Title: RBPMS co-immunoprecipitation from human embryonic stem cells compared with an IgG control

RBPMS (RNA-binding protein with multiple splicing) is an RRM-domain RNA-binding protein that the study links to control of translation in pluripotent cells. Lysates of human embryonic stem cells were immunoprecipitated with a rabbit anti-RBPMS antibody coupled to sheep anti-rabbit beads, and control pull-downs used the same beads without the RBPMS antibody. Proteins were separated on a gel and cut into bands around the antibody heavy and light chains before label-free quantification.

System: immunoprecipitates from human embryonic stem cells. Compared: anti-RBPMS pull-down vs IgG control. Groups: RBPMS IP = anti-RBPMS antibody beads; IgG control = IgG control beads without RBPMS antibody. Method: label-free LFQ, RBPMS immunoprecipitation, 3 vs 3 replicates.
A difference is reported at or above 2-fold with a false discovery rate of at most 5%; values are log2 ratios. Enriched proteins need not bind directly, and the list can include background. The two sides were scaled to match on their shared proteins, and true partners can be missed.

Of 608 proteins compared, 47 were enriched.

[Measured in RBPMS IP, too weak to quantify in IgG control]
RBPMS (RNA-binding protein with multiple splicing): 3/3 replicates; TCP1 (T-complex protein 1 subunit alpha): 3/3 replicates; SUMO2/SUMO4/SUMO3 (Small ubiquitin-related modifier 2): 3/3 replicates; TFAM (Transcription factor A, mitochondrial): 3/3 replicates; LUC7L/LUC7L2 (Putative RNA-binding protein Luc7-like 1): 3/3 replicates; HMGB1/HMGB1P1 (High mobility group protein B1): 3/3 replicates; HACD3 (Very-long-chain (3R)-3-hydroxyacyl-CoA dehydratase 3): 3/3 replicates; HDLBP (Vigilin): 3/3 replicates; SUMO1/SUMO1P1 (Small ubiquitin-related modifier 1): 3/3 replicates; EIF4G1/EIF4G3 (Eukaryotic translation initiation factor 4 gamma 1): 3/3 replicates; VAPA (Vesicle-associated membrane protein-associated protein A): 3/3 replicates; P4HB (Protein disulfide-isomerase): 3/3 replicates.
ERLIN1/ERLIN2 (Erlin-1): 3/3 replicates; MARCKS (Myristoylated alanine-rich C-kinase substrate): 3/3 replicates; TMED9 (Transmembrane emp24 domain-containing protein 9): 3/3 replicates; CDH1 (Cadherin-1): 3/3 replicates; GTPBP4 (GTP-binding protein 4): 3/3 replicates; KTN1 (Kinectin): 3/3 replicates; ACAT1 (Acetyl-CoA acetyltransferase, mitochondrial): 3/3 replicates; RBM4/RBM4B (RNA-binding protein 4): 3/3 replicates; SERBP1 (SERPINE1 mRNA-binding protein 1): 3/3 replicates; GLO1 (Lactoylglutathione lyase): 3/3 replicates; ENO1 (Alpha-enolase): 3/3 replicates; STT3A (Dolichyl-diphosphooligosaccharide--protein glycosyltransferase subunit STT3A): 3/3 replicates.
RPL23 (Large ribosomal subunit protein uL14): 3/3 replicates; SMARCA4/SMARCA2 (SWI/SNF-related matrix-associated actin-dependent regulator of chromatin subfamily A member 4): 3/3 replicates; RBM39 (RNA-binding protein 39): 3/3 replicates; MIX23 (Protein MIX23): 3/3 replicates; LTA4H (Leukotriene A-4 hydrolase): 3/3 replicates; FDFT1 (Squalene synthase): 3/3 replicates; SRSF9 (Serine/arginine-rich splicing factor 9): 3/3 replicates; ADH5 (Alcohol dehydrogenase class-3): 3/3 replicates; SEC23A/SEC23B (Protein transport protein Sec23A): 3/3 replicates; IPO7 (Importin-7): 3/3 replicates; UPF1 (Regulator of nonsense transcripts 1): 3/3 replicates; PGK1/PGK2 (Phosphoglycerate kinase 1): 3/3 replicates.
CTTN (Src substrate cortactin): 3/3 replicates; PDHA1 (Pyruvate dehydrogenase E1 component subunit alpha, somatic form, mitochondrial): 3/3 replicates; DDX42 (ATP-dependent RNA helicase DDX42): 3/3 replicates; TMOD3 (Tropomodulin-3): 3/3 replicates; HSPB1 (Heat shock protein beta-1): 3/3 replicates; UGDH (UDP-glucose 6-dehydrogenase): 3/3 replicates; BLMH (Bleomycin hydrolase): 3/3 replicates; API5 (Apoptosis inhibitor 5): 3/3 replicates; PLEC (Plectin): 3/3 replicates; POLR2A (DNA-directed RNA polymerase II subunit RPB1): 3/3 replicates; SHMT2 (Serine hydroxymethyltransferase, mitochondrial): 3/3 replicates.

RBPMS itself was detected only in the specific pull-down, which confirms that the antibody captured its target. Among the co-purifying proteins are the translation initiation factor EIF4G1, the polysome-associated RNA-binding protein vigilin (HDLBP) and the ribosomal protein RPL23, in line with a role for RBPMS in translation. Proteins seen only in the specific pull-down may include sporadically detected low-abundance species, and mitochondrial or ER proteins such as TFAM, PDHA1 and P4HB could be nonspecific binders.